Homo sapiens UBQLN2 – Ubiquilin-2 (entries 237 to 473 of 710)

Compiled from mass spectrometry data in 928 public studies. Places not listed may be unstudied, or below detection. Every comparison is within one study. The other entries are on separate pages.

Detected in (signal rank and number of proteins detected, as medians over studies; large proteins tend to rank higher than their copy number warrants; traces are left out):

* PC-3 cells | no. 2200 of 5800 (10 studies, middle half 1500 to 2600)
* SCC13 cells | no. 1900 of 4400 (1 study)
* NCH82 cells | no. 1500 of 2600 (1 study)
* U2OS cells | no. 2100 of 5200 (18 studies, middle half 1700 to 2700)
* SK-N-SH cells (Homo sapiens with West Nile virus) | no. 1600 of 3200 (1 study)
* telencephalic organoids | no. 2200 of 5900 (1 study)
* SK-N-SH cells (Homo sapiens with Japanese encephalitis virus) | no. 1600 of 3200 (1 study)
* DLD-1 cells | no. 2400 of 6800 (4 studies, 1000 to 3000)
* A375R cells | no. 2200 of 5600 (1 study)
* tonsil | no. 1700 of 3600 (2 studies, 1500 to 2000)
* MOLM-13 cells | no. 2500 of 7600 (2 studies, 1400 to 3600)
* SK-MEL-147 cells | no. 2600 of 8000 (1 study)
* stratum corneum | no. 1700 of 3500 (1 study)
* AMO-1 cells | no. 2100 of 5300 (1 study)
* hTERT-BJ-5ta fibroblasts | no. 1400 of 2300 (1 study)
* Calu-3 cells (Homo sapiens with Severe acute respiratory syndrome coronavirus 2) | no. 2500 of 7400 (4 studies, 1600 to 3600)
* adrenal gland | no. 2300 of 6300 (3 studies, 1400 to 2800)
* skeletal muscle fibers | no. 1400 of 2200 (1 study)
* DU145 cells | no. 2300 of 6200 (2 studies, 1800 to 2800)
* RPE1 cells | no. 1800 of 3800 (4 studies, 1700 to 2400)
* iPSC-derived podocytes | no. 1700 of 3400 (1 study)
* endometrium | no. 1900 of 4000 (1 study)
* mesenchymal stem cells | no. 2200 of 5400 (2 studies, 900 to 3400)
* ALL-SIL cells | no. 1700 of 3300 (1 study)
* HUVEC | no. 2300 of 6300 (6 studies, 1300 to 4300)
* PEER cells | no. 1700 of 3400 (1 study)
* A375 cells | no. 2300 of 6100 (11 studies, middle half 2200 to 3400)
* A549 cells (Homo sapiens with Severe acute respiratory syndrome coronavirus 2) | no. 1900 of 4100 (4 studies, 970 to 3000)
* LS180 cells | no. 3100 of 11000 (1 study)
* MIA PaCa-2 cells | no. 2100 of 5100 (11 studies, middle half 1200 to 2800)
* OECM-1 cells | no. 2400 of 6700 (1 study)
* AC16 cells | no. 2400 of 6500 (2 studies, 2300 to 2500)
* skin organoid epidermis | no. 2500 of 7100 (1 study)
* substantia nigra | no. 2100 of 5000 (2 studies, 1800 to 2500)
* brainstem organoids | no. 1700 of 3000 (1 study)
* Panc 10.05 cells | no. 2200 of 5500 (1 study)
* T-ALL cells | no. 2600 of 7500 (1 study)
* iPSC-derived cardiomyocyte differentiation culture | no. 2000 of 4400 (1 study)
* U251 cells | no. 2100 of 4500 (2 studies, 1900 to 2200)
* NCI-H2030 cells | no. 2300 of 5600 (2 studies, 1600 to 3000)
* lung adenocarcinoma cells | no. 2600 of 7100 (2 studies, 1600 to 3500)
* SW620 cells | no. 2500 of 6700 (4 studies, 2000 to 4600)
* melanoma | no. 2600 of 7300 (3 studies, 2500 to 2800)
* meibomian gland carcinoma cells | no. 1900 of 3800 (1 study)
* BEAS-2B cells | no. 2200 of 5100 (2 studies, 1400 to 3000)
* PeTa cells | no. 1900 of 3700 (1 study)
* MKL-1 cells (Homo sapiens with Merkel cell polyomavirus) | no. 1900 of 3900 (1 study)
* intestinal epithelial cell monolayers | no. 2300 of 5500 (1 study)
* naive T cells | no. 2300 of 5400 (1 study)
* RPTEC/TERT1 cells | no. 1800 of 3300 (2 studies, 1100 to 2500)
* MelJuSo cells | no. 2200 of 5000 (2 studies, 2000 to 2400)
* ChiPS4 cells | no. 1900 of 3900 (1 study)
* HBEC3-KT cells | no. 2100 of 4600 (1 study)
* bone marrow plasma cells | no. 1700 of 2800 (1 study)
* NT2-D1 cells | no. 2200 of 4800 (1 study)
* differentiated neural progenitor cells | no. 2400 of 5900 (1 study)
* cartilage chondrocytes | no. 1700 of 3100 (1 study)
* brain microvascular endothelial cells | no. 2200 of 4900 (5 studies, 1900 to 3100)
* kidney cortex | no. 2500 of 6200 (1 study)
* heart left ventricle | no. 1800 of 3100 (5 studies, 700 to 3000)
* A549 cells (Homo sapiens with Influenza B virus) | no. 2300 of 5300 (1 study)
* oral squamous cell carcinoma | no. 2100 of 4600 (1 study)
* neurons | no. 2400 of 5800 (1 study)
* SK-N-BE(2) cells (Homo sapiens with Human alphaherpesvirus 3) | no. 2400 of 5600 (1 study)
* hepatocyte-like cells | no. 1800 of 3300 (1 study)
* bone marrow mesenchymal stem cells | no. 2000 of 4000 (1 study)
* KGN cells | no. 2000 of 4100 (3 studies, 1800 to 2800)
* organotypic epidermis | no. 2600 of 6700 (1 study)
* neural stem cell spheroids | no. 1600 of 2600 (1 study)
* SK-MEL-2 cells | no. 2600 of 6600 (1 study)
* Calu-3 cells | no. 2700 of 7400 (2 studies, 1500 to 4000)
* BJ-5ta cells | no. 2600 of 6400 (1 study)
* liver sinusoidal endothelial cells | no. 2600 of 6800 (1 study)
* entorhinal cortex | no. 2200 of 4800 (1 study)
* neural progenitor cells | no. 2400 of 5700 (5 studies, 640 to 3100)
* MEL202 R625G-DEG cells | no. 2900 of 7900 (1 study)
* stem cell-derived cerebral organoids | no. 2400 of 5600 (1 study)
* double-positive cells | no. 2400 of 5800 (1 study)
* skin tumor | no. 2600 of 6500 (1 study)
* breast | no. 2800 of 7300 (1 study)
* esophageal epithelium | no. 1600 of 2500 (1 study)
* KBM-7 cells | no. 2800 of 7500 (1 study)
* iPSC-derived endothelial cells | no. 2700 of 6700 (1 study)
* HFFF-TERT fibroblasts (Homo sapiens with Human betaherpesvirus 5) | no. 2700 of 7000 (2 studies, 2300 to 3100)
* A549 cells | no. 2600 of 6300 (22 studies, middle half 1700 to 3000)
* MO3.13 cells | no. 1600 of 2400 (2 studies, 1100 to 2100)
* myoblasts (Homo sapiens with Zika virus) | no. 1900 of 3300 (1 study)
* LS1034 cells | no. 2900 of 7900 (1 study)
* pancreas | no. 2600 of 6400 (2 studies, 1800 to 3400)
* colon | no. 2200 of 4400 (5 studies, 830 to 3400)
* MDA-MB-468 cells | no. 2500 of 5600 (3 studies, 2100 to 3100)
* HL-60 cells | no. 2400 of 5400 (3 studies, 2200 to 3400)
* cardiac microtissues | no. 1800 of 2800 (1 study)
* THP-1 cells | no. 2500 of 5500 (6 studies, 1800 to 3300)
* SCC61 cells | no. 1900 of 3300 (1 study)
* jejunal mucosa | no. 2700 of 6400 (1 study)
* cardiac organoids | no. 2400 of 5200 (2 studies, 2100 to 2700)
* MM1 cells | no. 2600 of 5900 (5 studies, 1300 to 4200)
* JSQ-3 cells | no. 1900 of 3300 (1 study)
* adrenal medulla | no. 1600 of 2400 (1 study)
* MRC-5 cells (Homo sapiens with Simian adenovirus Y25 with Severe acute respiratory syndrome coronavirus 2) | no. 2600 of 5900 (1 study)
* retinal pigment epithelium | no. 2800 of 7100 (1 study)
* femoral artery | no. 2000 of 3600 (1 study)
* SUIT-2 cells | no. 1700 of 2500 (1 study)
* MCF10A cells | no. 2600 of 6000 (6 studies, 1400 to 4400)
* HSB-2 cells | no. 1900 of 3300 (1 study)
* stem cell-derived cardiomyocyte aggregates | no. 2100 of 4000 (1 study)
* skin fibroblasts | no. 2200 of 4100 (9 studies, middle half 1700 to 2500)
* CCRF-CEM cells | no. 2000 of 3600 (1 study)
* aortic valve | no. 2100 of 3800 (1 study)
* H4 cells | no. 2400 of 5100 (1 study)
* A549 cells (Homo sapiens with Influenza A virus) | no. 3100 of 8600 (3 studies, 2700 to 3900)
* WPMY-1 cells | no. 1900 of 3100 (1 study)
* coronary artery smooth muscle cells | no. 2000 of 3600 (2 studies, 1900 to 2200)
* P12-ICHIKAWA cells | no. 2000 of 3300 (1 study)
* glioblastoma tumor | no. 1900 of 3100 (1 study)
* cytotrophoblast progenitor cells | no. 1800 of 2900 (1 study)
* intestinal organoid monolayers (Homo sapiens with microbial community) | no. 2700 of 6300 (1 study)
* cerebellum | no. 2000 of 3500 (4 studies, 780 to 2200)
* enteroids | no. 2700 of 6300 (1 study)
* parietal cortex | no. 2100 of 3700 (1 study)
* MRC-5 cells | no. 2600 of 5900 (1 study)
* astrocytes | no. 2400 of 4800 (2 studies, 1800 to 2900)
* HCT116 cells | no. 2600 of 5700 (23 studies, middle half 2200 to 3300)
* VCaP cells | no. 2900 of 7100 (1 study)
* patient-derived glioblastoma cells | no. 2200 of 4100 (1 study)
* iPSC-derived cardiomyocytes | no. 2700 of 6200 (5 studies, 1500 to 3500)
* SUM159PT cells | no. 2600 of 5600 (4 studies, 1700 to 3000)
* myotubes | no. 1700 of 2500 (3 studies, 1100 to 2300)
* frontal cortex | no. 2200 of 3900 (4 studies, 1600 to 2700)
* Huh7 cells | no. 2900 of 7200 (9 studies, middle half 2200 to 3800)
* MCF-7 cells | no. 2800 of 6400 (20 studies, middle half 2100 to 3500)
* SUP-T1 cells | no. 1900 of 3100 (1 study)
* hippocampus | no. 2300 of 4100 (4 studies, 1200 to 2800)
* aortic smooth muscle cells | no. 2500 of 5300 (1 study)
* MCF7 and T47D cells | no. 3000 of 7400 (1 study)
* H460 cells | no. 2400 of 4800 (2 studies, 1100 to 3700)
* trophectoderm stem cells | no. 1900 of 3000 (1 study)
* heart | no. 2100 of 3600 (2 studies, 1500 to 2700)
* MDA-MB-231 cells | no. 2500 of 4900 (21 studies, middle half 1700 to 2800)
* skin | no. 1900 of 2900 (4 studies, 1200 to 2900)
* Caco-2 cells | no. 2700 of 6000 (4 studies, 2500 to 4100)
* HGEK-16 gingival keratinocytes (Homo sapiens with Aggregatibacter actinomycetemcomitans) | no. 2000 of 3300 (1 study)
* Hs 578T cells | no. 2600 of 5500 (1 study)
* HGEK-16 gingival keratinocytes (Homo sapiens with Aggregatibacter aphrophilus) | no. 2000 of 3300 (1 study)
* valve interstitial cells | no. 3100 of 7600 (1 study)
* bile duct | no. 2400 of 4600 (1 study)
* Huh1 cells | no. 2700 of 5900 (2 studies, 1300 to 4200)
* BT-549 cells | no. 3000 of 7200 (2 studies, 1900 to 4200)
* memory T cells | no. 2700 of 5500 (1 study)
* monocytes | no. 2000 of 3000 (3 studies, 1300 to 2600)
* NCI-H660 cells | no. 3500 of 9500 (1 study)
* pluripotent stem cells | no. 2700 of 5600 (1 study)
* OMM2.5 cells | no. 2100 of 3400 (1 study)
* iPSC-derived midbrain progenitor cells | no. 2900 of 6700 (1 study)
* LNCaP AI cells | no. 3000 of 6700 (1 study)
* cancer cell lines | no. 3000 of 6900 (2 studies, 2400 to 3700)
* cultured breast cell line | no. 3000 of 6900 (1 study)
* MOLT-16 cells | no. 2100 of 3400 (1 study)
* IMR-90 cells | no. 3200 of 7500 (1 study)
* urinary bladder | no. 2500 of 4600 (1 study)
* naive B cells | no. 2100 of 3300 (2 studies, 1100 to 3100)
* jejunal enterocytes | no. 2900 of 6200 (1 study)
* ovarian tumor | no. 3200 of 7300 (3 studies, 2500 to 3400)
* bone marrow mesenchymal stromal cells | no. 2600 of 4800 (2 studies, 2500 to 2600)
* nasal epithelium ALI culture (Homo sapiens with Severe acute respiratory syndrome coronavirus 2) | no. 2400 of 4300 (1 study)
* CD8+ CAR-T cells | no. 3000 of 6400 (1 study)
* regulatory T cells | no. 2100 of 3100 (1 study)
* perirhinal cortex | no. 2600 of 4900 (1 study)
* 2102Ep cells | no. 2100 of 3200 (1 study)
* WaGa cells (Homo sapiens with Merkel cell polyomavirus) | no. 2400 of 4200 (1 study)
* microglia | no. 3200 of 7200 (1 study)
* ML-2 cells | no. 2800 of 5800 (1 study)
* conventional CD4+ T cells | no. 2000 of 3000 (1 study)
* HGEK-16 gingival keratinocytes | no. 2100 of 3100 (1 study)
* SQ20B cells | no. 2100 of 3200 (1 study)
* bone marrow mesenchymal progenitor cells | no. 2200 of 3500 (1 study)
* nasal epithelium ALI culture | no. 2500 of 4300 (1 study)
* PSN1 cells | no. 3600 of 8900 (1 study)
* DKFZ-BT40 cells | no. 2800 of 5600 (1 study)
* ovary | no. 2300 of 3600 (2 studies, 1400 to 3100)
* N/TERT-1 keratinocytes | no. 3200 of 6900 (1 study)
* colon cancer cells | no. 3000 of 6100 (1 study)
* SD-1 cells | no. 2900 of 5700 (1 study)
* macrophages | no. 2400 of 3900 (1 study)
* T47D cells | no. 2600 of 4700 (6 studies, 1200 to 4700)
* leukemic stem/progenitor cells | no. 3400 of 7800 (1 study)
* mobilized peripheral blood CD34+ cells | no. 3500 of 8300 (1 study)
* colon mucosa | no. 2600 of 4600 (2 studies, 2300 to 2900)
* SNU-423 cells | no. 3100 of 6600 (1 study)
* K562 cells | no. 3000 of 6200 (17 studies, middle half 2400 to 3500)
* SW1990 cells | no. 3200 of 7000 (1 study)
* THP-1 macrophages | no. 2700 of 4900 (7 studies, 570 to 5000)
* Kasumi-1 cells | no. 2800 of 5200 (2 studies, 2600 to 3000)
* Ishikawa cells | no. 2400 of 3900 (1 study)
* iPSC-derived neural cells | no. 3500 of 8300 (1 study)
* embryonic stem cells | no. 3300 of 7200 (5 studies, 1900 to 5900)
* CD3+ T cells | no. 2100 of 3100 (1 study)
* HT-1080 cells | no. 3100 of 6600 (4 studies, 1200 to 4900)
* interventricular septum | no. 2800 of 5400 (1 study)
* LS174T cells | no. 2300 of 3500 (1 study)
* pancreatic duct-like organoids | no. 2700 of 5000 (2 studies, 2100 to 3300)
* iPSC-derived microglia | no. 3100 of 6500 (1 study)
* Huh7 cells (Homo sapiens with SARS coronavirus) | no. 3100 of 6500 (1 study)
* NB4 cells | no. 3000 of 6000 (1 study)
* EGI-1 cells | no. 3000 of 5800 (1 study)
* spleen | no. 2200 of 3200 (1 study)
* thyroid gland | no. 2500 of 4000 (1 study)
* HPAC cells | no. 3100 of 6100 (1 study)
* U937 cells | no. 2900 of 5400 (4 studies, 1400 to 4400)
* hepatic stellate cells | no. 3200 of 6400 (1 study)
* breast tumor | no. 2700 of 4700 (4 studies, 2200 to 4400)
* SK-HEP-1 cells | no. 2400 of 3600 (1 study)
* fibroblasts (Homo sapiens with Murine respirovirus) | no. 3400 of 7300 (1 study)
* Ramos cells | no. 3200 of 6600 (3 studies, 2900 to 3800)
* Mono-Mac-6 cells | no. 3100 of 6000 (1 study)
* tumor pericytes | no. 3000 of 5600 (1 study)
* HepG2 cells | no. 3300 of 7000 (12 studies, middle half 2400 to 3800)
* D283 Med cells | no. 3900 of 9600 (1 study)
* TIG-3 cells | no. 3200 of 6700 (1 study)
* Caco-2 cells (Homo sapiens with Severe acute respiratory syndrome coronavirus 2) | no. 2900 of 5200 (3 studies, 1300 to 4000)
* dermal microvascular endothelial cells | no. 3300 of 6700 (2 studies, 3200 to 3400)
* monocyte-derived mature dendritic cells (Homo sapiens with Human alphaherpesvirus 1) | no. 2500 of 3900 (1 study)
* EA.hy926 cells | no. 3600 of 7900 (2 studies, 2800 to 4300)
* endothelial cells | no. 2600 of 4300 (1 study)
* PL-21 cells | no. 3100 of 5700 (1 study)
* PLB-985 cells | no. 3100 of 5900 (1 study)
* OCI-AML5 cells | no. 3100 of 5900 (1 study)
* lung microvascular endothelial cells | no. 2800 of 4600 (1 study)
* lung | no. 3800 of 8800 (3 studies, 2800 to 4600)
* 293T cells | no. 3000 of 5400 (2 studies, 1800 to 4100)
* OCI-AML2 cells | no. 3200 of 6100 (1 study)
* monocyte-derived mature dendritic cells (Homo sapiens with Human alphaherpesvirus 2) | no. 2500 of 3900 (1 study)
* fibroblasts | no. 3400 of 6800 (5 studies, 2100 to 4700)
* tumor | no. 3200 of 6200 (1 study)
* TT cells | no. 3700 of 8100 (1 study)
* A549 cells (Homo sapiens with Simian adenovirus Y25 with Severe acute respiratory syndrome coronavirus 2) | no. 3300 of 6400 (1 study)